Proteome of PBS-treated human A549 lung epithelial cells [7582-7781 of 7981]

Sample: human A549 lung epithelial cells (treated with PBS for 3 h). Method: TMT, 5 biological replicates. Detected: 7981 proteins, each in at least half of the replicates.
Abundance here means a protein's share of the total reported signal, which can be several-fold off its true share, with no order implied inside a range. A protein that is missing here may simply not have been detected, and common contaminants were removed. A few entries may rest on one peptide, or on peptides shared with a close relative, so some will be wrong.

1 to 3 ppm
A0AV39; A0AVL6; A2AAZ8; A8KQR0; ABHD5; ADCY9; ADGRA3; ADNP2; ADPRH; APBA3; ARAP3; ARHGEF26; ARL4D; ARMC7; ASB4; ATG4A; AXIN1; B2R639; BICRAL; C14orf93; C4orf36; C6orf47; C8orf76; CARD10; CC2D2B; CCDC61; CDA; CENPO; CEP120; CEP68.
CHPF2; CHRNA5; CHTF8; CLIP4; CMTM3; COA5; COL12A1; CSNK1E; CSNK1G2; CSRNP1; CTNNBIP1; D6W609; DFFB; DMAC1; DMXL2; DOCK3; DOCK4; DOK1; DPH7; DVL3; DYM; EBF3; EDEM2; ELK1; ENTPD4; EPOP; EPPK1; ETAA1; EXTL3; FAM186B.
FAM222B; FGD1; FKTN; GARRE1; GLIS3; GRB7; HIVEP1; HMBOX1; hsa:57060; hsa:7301; hsa:80162; hsa:84460; hsa:9117; HSBP1L1; HTR2A; HYCC2; ICA1; IFT43; ILRUN; IMMP1L; IPP; KBTBD6; KCTD12; KIAA0232; KIF3C; KITLG; KLF10; KLHL34; KPTN; LATS2.
LCMT2; MAP9; MCRS1; MFSD1; MFSD9; MISP3; MPV17L; MT-ND1; MTBP; MTERF1; MUCL3; NDUFAF6; NECTIN1; NETO2; NOMO2; NXPE2; OIP5; OPA3; P3H4; PDK2; PDK4; PET100; PEX2; PEX7; PGS1; PHF20; PHLPP1; PI4K2B; PIP4P2; PLEKHM1.
PLIN4; POLI; POLK; PPT2; PRIMPOL; QPCTL; RAB43; RAPGEF1; RCAN1; RESF1; RETREG1; RHBDD1; RHBDF1; RIC1; RMND5B; RNF17; RPL26L1; RPUSD1; S100A2; SAMD15; SCN10A; SERINC3; SIPA1L1; SLC22A8; SLC25A21; SLC26A11; SLC30A6; SLC35C1; SLC36A1; SLC41A3.
SLC43A2; SLC52A2; SLC6A9; SLC9A8; SMAGP; SNX14; SNX19; SOX13; SSTR5; STOML3; SUSD2; SYNGR3; SZT2; TAF1B; TAP2; TARS3; TEX261; TGFB1I1; TM4SF1; TMEM161A; TMEM167B; TMEM19; TMEM222; TMEM268; TMEM67; TNFRSF1A; TRAF7; TRAIP; TRIM14; TRIM6.
TRMT2B; TRPS1; TUBG2; UGCG; UNC93B1; URGCP; USP21; USP40; UVSSA; VHL; VMP1; WTIP; WWC3; XRCC3; ZBBX; ZBTB3; ZDHHC4; ZFYVE9; ZMAT3; ZNF410.